## Polar metabolites in human red blood cell cultures infected with Plasmodium falciparum trophozoites

Synchronized Plasmodium falciparum parasites were grown in human red blood cells. At the trophozoite stage, about 18-20 hours after invasion, the cultures were given the DMSO vehicle for 8 hours. Polar metabolites were then extracted from the whole cell pellet and measured by HILIC mass spectrometry in negative ion mode. The material mixes parasitised and unparasitised red cells, so it contains both host and parasite metabolites.

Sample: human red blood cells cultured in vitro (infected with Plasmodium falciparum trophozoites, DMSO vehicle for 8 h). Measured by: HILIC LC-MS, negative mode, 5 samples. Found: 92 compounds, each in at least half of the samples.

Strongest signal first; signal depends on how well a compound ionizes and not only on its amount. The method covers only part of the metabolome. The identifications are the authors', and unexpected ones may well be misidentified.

| Rank | Name |
| --- | --- |
| 1 | Lactic acid |
| 2 | IMP |
| 3 | Gluconic acid |
| 4 | Glutamic acid |
| 5 | NAD+ |
| 6 | Glutamine |
| 7 | Hypoxanthine |
| 8 | Leucine |
| 9 | Pyruvic acid |
| 10 | Arginine |
| 11 | Inositol (tentative) |
| 12 | Isoleucine |
| 13 | myo-Inositol |
| 14 | Succinic acid |
| 15 | Phenylalanine |
| 16 | Tyrosine |
| 17 | Glutathione |
| 18 | Asparagine |
| 19 | Serine |
| 20 | 2-Oxoglutaric acid |
| 21 | Glutathione disulfide |
| 22 | Valine |
| 23 | Glucose 6-phosphate |
| 24 | Pyroglutamic acid |
| 25 | Fructose (tentative) |
| 26 | ATP |
| 27 | Glucose |
| 28 | UDP-glucose |
| 29 | ADP |
| 30 | Tryptophan |
| 31 | Lysine |
| 32 | Threonine |
| 33 | Phosphoethanolamine |
| 34 | Glycerol 3-phosphate |
| 35 | 4-Hydroxyproline |
| 36 | Aspartic acid |
| 37 | Mannose 6-phosphate |
| 38 | Alanine |
| 39 | AMP |
| 40 | Fumaric acid |
| 41 | Sedoheptulose 7-phosphate |
| 42 | Methionine |
| 43 | Pipecolic acid |
| 44 | Hexose phosphate |
| 45 | Pyridoxine |
| 46 | Pantothenic acid |
| 47 | O-Acetylserine |
| 48 | Citrulline |
| 49 | Proline |
| 50 | Fructose 6-phosphate |
| 51 | Phosphodimethylethanolamine (tentative) |
| 52 | cis-Aconitic acid |
| 53 | Uridine 3'-monophosphate |
| 54 | Indoleacrylic acid |
| 55 | GMP |
| 56 | NADP+ |
| 57 | Fructose 1,6-bisphosphate |
| 58 | Mesaconic acid |
| 59 | Taurine |
| 60 | Carbamoylaspartic acid |
| 61 | Ribose 5-phosphate |
| 62 | ADP-ribose |
| 63 | Xylose 5-phosphate |
| 64 | Dihydroorotic acid |
| 65 | Indolepyruvic acid |
| 66 | Threonic acid |
| 67 | Uridine |
| 68 | UDP-galactose |
| 69 | N-Acetylalanine (tentative) |
| 70 | Adenine |
| 71 | Thymidine |
| 72 | N-Acetylserine |
| 73 | GDP |
| 74 | UDP |
| 75 | S-Adenosylhomocysteine (tentative) |
| 76 | Ornithine |
| 77 | Guanine |
| 78 | N-Acetylmethionine |
| 79 | ITP |
| 80 | 3-Phosphoglyceric acid |
| 81 | Riboflavin (tentative) |
| 82 | Phosphocreatine |
| 83 | CMP |
| 84 | N-Acetylaspartic acid |
| 85 | Creatinine |
| 86 | Carnitine |
| 87 | CDP (tentative) |
| 88 | N-alpha-Acetyllysine (tentative) |
| 89 | 6-Phosphogluconic acid |
| 90 | Ophthalmic acid |
| 91 | Adenosine |
| 92 | CAR 2:0 (tentative) |

Lactate dominates the list. This fits the parasite's heavy reliance on glycolysis, which converts glucose to lactate at a far higher rate than the host cell does. Pyruvate, succinate and pipecolic acid are also readily detected here; pipecolic acid is linked to parasite rather than red cell metabolism.